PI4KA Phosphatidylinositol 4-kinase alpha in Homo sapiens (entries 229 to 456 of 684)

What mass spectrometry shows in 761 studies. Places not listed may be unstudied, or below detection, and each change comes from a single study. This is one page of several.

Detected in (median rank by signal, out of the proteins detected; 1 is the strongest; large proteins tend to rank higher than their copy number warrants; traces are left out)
HEK293T cells | #2500 of 6300 (29 studies, middle half 2000 to 3000)
MV4-11 cells | #2400 of 6000 (5 studies, 810 to 3000)
TT cells | #2800 of 8100 (1 study)
Calu-3 cells (Homo sapiens with Severe acute respiratory syndrome coronavirus 2) | #2700 of 7400 (4 studies, 1500 to 5200)
RS4;11 cells | #2400 of 5800 (1 study)
Mono-Mac-6 cells | #2400 of 6000 (1 study)
H460 cells | #2500 of 6500 (1 study)
OVCAR-3 cells | #2900 of 8700 (2 studies, 1200 to 4600)
brainstem | #2000 of 4000 (1 study)
MM6 cells | #2400 of 5900 (1 study)
glioma stem cells | #2600 of 7000 (3 studies, 1700 to 3900)
C-28/I2 cells | #1900 of 3800 (1 study)
U937 cells | #2500 of 6100 (4 studies, 2000 to 3300)
esophagus | #2400 of 5900 (2 studies, 1800 to 3000)
Hep3B2.1-7 cells | #2600 of 6600 (1 study)
PL-21 cells | #2400 of 5700 (1 study)
HL-60 cells | #2400 of 5700 (3 studies, 1900 to 3300)
exocrine pancreas parenchyma | #1600 of 2500 (1 study)
cultured cancer cells | #2900 of 8300 (1 study)
NCI-H2030 cells | #2400 of 5600 (2 studies, 1500 to 3300)
tumor | #2500 of 6200 (1 study)
HEK293 cells | #2700 of 7100 (30 studies, middle half 1900 to 3400)
dermal microvascular endothelial cells | #2600 of 6700 (2 studies, 910 to 4300)
skin fibroblasts | #2000 of 4100 (7 studies, 1300 to 4700)
SET-2 cells | #2500 of 5900 (1 study)
HLE-B3 cells | #2200 of 4600 (1 study)
pancreatic stroma | #2300 of 5300 (1 study)
blood | #1900 of 3400 (1 study)
OCI-AML2 cells | #2500 of 6100 (1 study)
A549 cells (Homo sapiens with Influenza A virus) | #3000 of 8600 (3 studies, 1700 to 3200)
skin-derived mast cells | #2100 of 4100 (1 study)
MCF7 and T47D cells | #2800 of 7400 (1 study)
HFFF-TERT fibroblasts | #2700 of 6900 (2 studies, 1500 to 3900)
HEL92.1.7 cells | #2500 of 5800 (1 study)
HepaRG cells | #1600 of 2400 (1 study)
293T cells | #2800 of 7600 (1 study)
SD-1 cells | #2500 of 5700 (1 study)
iPSC-derived macrophages | #2800 of 7200 (2 studies, 2000 to 3500)
THP-1 cells | #2500 of 5900 (12 studies, middle half 1400 to 3200)
meninges | #1700 of 2800 (2 studies, 1300 to 2100)
CD34+ hematopoietic stem/progenitor cells | #2700 of 7000 (1 study)
pancreatic islets | #2500 of 5800 (2 studies, 2300 to 2700)
293T cells (Homo sapiens with Severe acute respiratory syndrome coronavirus 2) | #2900 of 7600 (1 study)
olfactory bulb | #1800 of 3000 (2 studies, 1800 to 1900)
1321N1 cells | #3500 of 11000 (1 study)
PC-3 cells | #2700 of 6400 (7 studies, 590 to 3400)
ileum | #2000 of 3500 (1 study)
brain organoids (Homo sapiens with Oropouche virus) | #2400 of 5200 (1 study)
temporal artery | #2200 of 4200 (1 study)
EOL-1 cells | #2600 of 5900 (1 study)
HFFF-TERT fibroblasts (Homo sapiens with Vaccinia virus) | #2800 of 6900 (2 studies, 1600 to 4100)
A673 cells | #2600 of 5900 (2 studies, 2300 to 2800)
osteosarcoma cells | #2800 of 7100 (1 study)
hepatocytes | #2300 of 4600 (4 studies, 2200 to 2400)
SKM-1 cells | #2600 of 6000 (1 study)
MKL-1 cells (Homo sapiens with Merkel cell polyomavirus) | #2100 of 3900 (1 study)
induced pluripotent stem cells | #3000 of 7700 (10 studies, middle half 2000 to 3500)
liver | #2400 of 5000 (12 studies, middle half 1800 to 3100)
left ventricle | #2700 of 6200 (3 studies, 1600 to 2800)
SUM159PT cells | #2600 of 6000 (4 studies, 830 to 3800)
transplanted colon organoids | #2300 of 4700 (1 study)
ovarian tumor | #2900 of 7300 (3 studies, 2600 to 4100)
left atrium | #2500 of 5300 (1 study)
Huh7 cells (Homo sapiens with Severe acute respiratory syndrome coronavirus 2) | #3000 of 7600 (1 study)
hepatocyte-like cells | #2000 of 3300 (1 study)
RT-112 cells | #1800 of 2600 (1 study)
intermediate monocytes | #2200 of 4100 (1 study)
MCF7 cells | #2800 of 6700 (14 studies, middle half 2000 to 3500)
iPSC-derived cardiac cells | #2900 of 6800 (1 study)
NB4 cells | #2700 of 6000 (1 study)
pericytes (Homo sapiens with Human immunodeficiency virus 1 with Severe acute respiratory syndrome coronavirus 2) | #2800 of 6500 (1 study)
LS1034 cells | #3100 of 7900 (1 study)
skin mast cells | #1900 of 2900 (1 study)
MIA PaCa-2 cells | #2700 of 6100 (7 studies, 2000 to 4400)
QBI-293 cells | #2900 of 7000 (1 study)
KG-1 cells | #2700 of 6000 (1 study)
THP-1 macrophages | #2600 of 5500 (5 studies, 760 to 3800)
dental pulp stem cells | #2300 of 4400 (1 study)
exocrine pancreas | #2900 of 6700 (1 study)
skin | #2300 of 4200 (6 studies, 1600 to 3000)
hepatic progenitor cells | #2100 of 3400 (1 study)
BJ-5ta cells | #2900 of 6400 (1 study)
colon mucosa | #2500 of 4900 (1 study)
HPAC cells | #2800 of 6100 (1 study)
pericytes (Homo sapiens with Severe acute respiratory syndrome coronavirus 2) | #2900 of 6500 (1 study)
HepG2 cells | #3100 of 7400 (14 studies, middle half 2200 to 3700)
U2OS cells | #3000 of 7000 (10 studies, middle half 1500 to 3300)
SH-SY5Y cells | #3100 of 7500 (7 studies, 630 to 4600)
Huh7 cells | #3200 of 7600 (7 studies, 2500 to 5200)
iPSC-derived midbrain dopaminergic neurons | #3000 of 6800 (2 studies, 2100 to 3900)
colon goblet cells | #3000 of 6800 (1 study)
HT-29 cells | #3300 of 8300 (4 studies, 1200 to 3800)
MNT-1 cells | #2800 of 5800 (2 studies, 2000 to 3600)
cerebral organoids | #3100 of 7200 (4 studies, 2800 to 3200)
blood outgrowth endothelial cells | #3300 of 8300 (1 study)
BT-549 cells | #3100 of 7200 (2 studies, 2400 to 3800)
pancreatic duct-like organoids | #2600 of 5200 (2 studies, 1400 to 3900)
HCT116 cells | #3000 of 6700 (17 studies, middle half 2300 to 3900)
adipose tissue mast cells | #2000 of 3000 (1 study)
peripheral blood leukemia cells | #2800 of 5600 (3 studies, 2100 to 3200)
skull bone marrow | #2400 of 4300 (1 study)
iPSC-derived endothelial cells | #3000 of 6700 (1 study)
A549 cells | #3100 of 7200 (17 studies, middle half 2800 to 4000)
Ewing sarcoma xenograft tumors (Homo sapiens with Mus musculus) | #2800 of 5600 (1 study)
low-grade serous ovarian cancer cells | #2200 of 3400 (1 study)
breast tumor | #2600 of 4700 (4 studies, 2000 to 3500)
circulating osteoprogenitor cells | #2000 of 2900 (1 study)
A549-ACE2 cells | #2800 of 5700 (2 studies, 2400 to 3200)
22Rv1 cells | #2900 of 6000 (4 studies, 2400 to 3600)
AML cells | #2900 of 6000 (3 studies, 1300 to 3600)
cardiac endothelial cells | #3400 of 8400 (1 study)
kidney | #2500 of 4500 (3 studies, 1100 to 2600)
liver endothelial cells | #3500 of 8400 (1 study)
SCC13 cells | #2500 of 4400 (1 study)
giant cell tumor of bone cells | #3200 of 7000 (1 study)
bronchoalveolar lavage fluid | #2600 of 4600 (1 study)
OMM2.5 cells | #2200 of 3400 (1 study)
UT-7 cells | #2900 of 5900 (1 study)
SIG-M5 cells | #2900 of 5800 (1 study)
BE(2)-C cells | #3300 of 7400 (1 study)
adipocytes | #2300 of 3700 (2 studies, 2000 to 2600)
middle temporal gyrus | #2200 of 3200 (1 study)
colorectal tumor | #3800 of 10000 (1 study)
sensorimotor cortex | #2200 of 3200 (1 study)
carotid atherosclerotic plaque | #2500 of 4400 (1 study)
stem cell-derived cardiomyocyte aggregates | #2400 of 4000 (1 study)
neural stem cells | #3500 of 8400 (2 studies, 2300 to 4700)
AC16 cells | #3100 of 6500 (2 studies, 2600 to 3600)
endothelial colony forming cells | #3500 of 8300 (1 study)
keratinocytes | #2400 of 3800 (1 study)
AML blasts | #2900 of 5800 (2 studies, 2600 to 3300)
kidney endothelial cells | #3600 of 8500 (1 study)
neutrophils | #2500 of 4100 (2 studies, 1600 to 3400)
AGS cells | #2800 of 5300 (3 studies, 2300 to 4600)
HUVEC | #3400 of 7500 (4 studies, 990 to 3900)
LP-1 cells | #3500 of 8100 (1 study)
A549-ACE2 cells (Homo sapiens with Severe acute respiratory syndrome coronavirus 2) | #3000 of 5700 (2 studies, 2500 to 3400)
HAP1 cells | #3300 of 7100 (9 studies, middle half 2400 to 3900)
hCMEC/D3 cells | #2900 of 5500 (2 studies, 2000 to 3800)
MEG-01 cells | #3400 of 7300 (2 studies, 2900 to 3800)
T-REx-293 cells | #3300 of 7100 (2 studies)
EGI-1 cells | #3000 of 5800 (1 study)
SKOV3-IP1 cells | #3100 of 6300 (1 study)
lung endothelial cells | #3600 of 8500 (1 study)
T cells | #2700 of 4800 (4 studies, 770 to 3700)
SEM cells | #3600 of 8100 (1 study)
LNCaP cells | #3200 of 6400 (4 studies, 2600 to 3800)
A431 cells | #3600 of 8000 (2 studies, 2500 to 4600)
Huh7 cells (Homo sapiens with SARS coronavirus) | #3200 of 6500 (1 study)
Huh7 cells (Homo sapiens with MERS coronavirus) | #3300 of 6900 (1 study)
Hs 578T cells | #3000 of 5600 (2 studies, 3000 to 3100)
LX-2 cells | #3400 of 7300 (2 studies, 2900 to 4000)
MDA-MB-231 cells | #3200 of 6400 (13 studies, middle half 2400 to 3900)
AsPC-1 cells | #3300 of 6700 (1 study)
KM12C cells | #3300 of 6800 (1 study)
OKF6/TERT1 cells | #2600 of 4100 (1 study)
right atrium | #2900 of 5200 (2 studies, 2900 to 3000)
U-87 MG cells | #3500 of 7400 (3 studies, 800 to 3700)
lung tumor | #3300 of 6600 (3 studies, 2200 to 3400)
activated CD4+ T cells | #2400 of 3400 (1 study)
DLD-1 cells | #3900 of 8900 (3 studies, 1200 to 4300)
LPS141 cells | #3300 of 6600 (1 study)
brain endothelial cells | #3800 of 8500 (1 study)
RCC4 cells | #3300 of 6300 (1 study)
head and neck squamous cell carcinoma tumor | #4000 of 9200 (1 study)
HMC3 cells | #3700 of 8100 (2 studies, 2200 to 5200)
CD8+ CAR-T cells | #3300 of 6400 (1 study)
pancreatic stellate cells | #2700 of 4200 (1 study)
Panc 10.05 cells | #3100 of 5500 (1 study)
aortic endothelial cells | #3800 of 8600 (1 study)
cultured adipocytes | #3200 of 6000 (1 study)
SW480 cells | #3500 of 6900 (7 studies, 2000 to 5500)
colon | #2900 of 4800 (3 studies, 2300 to 3100)
PeTa cells | #2500 of 3700 (1 study)
DKFZ-BT40 cells | #3200 of 5600 (1 study)
breast | #3400 of 6600 (2 studies, 3000 to 3900)
A549 cells (Homo sapiens with Human adenovirus C serotype 5) | #3200 of 5600 (1 study)
colon organoids | #3100 of 5400 (2 studies, 2100 to 4100)
iPSC-derived myoblasts | #3200 of 5700 (1 study)
JHOC-5 cells | #3600 of 6900 (2 studies, 3500 to 3600)
prostate cancer organoids | #3600 of 7100 (1 study)
microglia | #3700 of 7200 (1 study)
liver metastasis | #3600 of 7000 (1 study)
HBEC3-KT cells | #2900 of 4600 (1 study)
U1 cells (Homo sapiens with Human immunodeficiency virus 1) | #3500 of 6400 (1 study)
granulosa cells | #3300 of 5700 (1 study)
pluripotent stem cell-derived neurons | #2800 of 4100 (1 study)
Ramos cells | #3600 of 6700 (2 studies, 3500 to 3700)
gastric cancer cell lines | #3800 of 7500 (1 study)
SCaBER cells | #3200 of 5400 (1 study)
soleus muscle | #3400 of 5800 (1 study)
coronary artery endothelial cells | #3100 of 4800 (1 study)
OV231 cells | #3800 of 7200 (1 study)
acute myeloid leukemia cells | #2900 of 4300 (1 study)
Burkitt lymphoma tumor | #3100 of 4900 (1 study)
PSN1 cells | #4200 of 8900 (1 study)
Calu-3 cells | #3900 of 7400 (2 studies, 2500 to 5200)
prostate cancer cells | #4100 of 8400 (2 studies, 3200 to 5000)
articular chondrocytes | #3800 of 7200 (1 study)
tumor pericytes | #3400 of 5600 (1 study)
DU145 cells | #3500 of 6000 (1 study)
dermal lymphatic endothelial cells | #3100 of 4600 (1 study)
brain microvascular endothelial cells | #3300 of 5300 (3 studies, 2900 to 3400)
iPSC-derived cardioids | #3100 of 4600 (1 study)
NIH:OVCAR-3 cells | #3200 of 4900 (1 study)
T-ALL cells | #4000 of 7500 (1 study)
IGROV1 cells | #3300 of 5200 (1 study)
THP-1 cells (Homo sapiens with Semliki Forest virus) | #3300 of 4900 (1 study)
cardiac organoids | #3800 of 6600 (1 study)
jejunal enterocytes | #3700 of 6200 (1 study)
DAOY cells | #3900 of 7000 (1 study)
cancer cell lines | #3800 of 6600 (1 study)
bladder cancer cell lines | #3300 of 4900 (1 study)
MelJuSo cells | #3800 of 6700 (1 study)
HaCaT cells (Homo sapiens with Human alphaherpesvirus 1) | #3600 of 5800 (1 study)
bile duct | #3200 of 4600 (1 study)
A375 cells | #4300 of 8000 (4 studies, 2800 to 5200)
stem cell-derived cerebral organoids | #3600 of 5600 (1 study)
KURAMOCHI cells | #3400 of 5100 (1 study)
CD4+CCR6+ T cells | #3400 of 5000 (1 study)
leukemic stem/progenitor cells | #4200 of 7800 (1 study)
differentiated neural progenitor cells | #3700 of 5900 (1 study)
CD4+ CAR-T cells | #3500 of 5100 (1 study)
H441 cells | #4300 of 7700 (2 studies, 4000 to 4500)
bronchial epithelial cells | #3600 of 5500 (1 study)
aortic smooth muscle cells | #3500 of 5300 (1 study)
KM12SM cells | #4000 of 6700 (1 study)
MFM223 and MDA-MB-231 cells | #4100 of 6900 (1 study)